Title: Oryza sativa Os01g0673600 protein (Os01g0673600)

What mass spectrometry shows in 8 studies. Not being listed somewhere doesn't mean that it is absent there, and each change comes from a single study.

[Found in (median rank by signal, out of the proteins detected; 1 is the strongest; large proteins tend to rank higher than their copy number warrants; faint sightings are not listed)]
  shoot (Oryza sativa with Rhizoctonia solani) | rank 960 of 4300 (1 study)
  shoot | rank 1000 of 4300 (1 study)
  seed | rank 1200 of 6000 (1 study)
  seedling | rank 1100 of 4200 (1 study)
  leaf | rank 1600 of 7700 (4 studies, 670 to 3500)
  cultured cells | rank 1100 of 1900 (1 study)

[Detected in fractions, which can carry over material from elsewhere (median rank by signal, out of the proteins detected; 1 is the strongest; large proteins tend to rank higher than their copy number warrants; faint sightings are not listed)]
  leaf, plasma membrane | rank 410 of 2000 (1 study)
  shoot, extracellular vesicles | rank 820 of 3900 (1 study)
  shoot, extracellular vesicles (Oryza sativa with Rhizoctonia solani) | rank 790 of 3300 (1 study)

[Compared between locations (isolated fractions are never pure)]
  seed vs leaf, in Oryza sativa: 1.8-fold lower (n=3)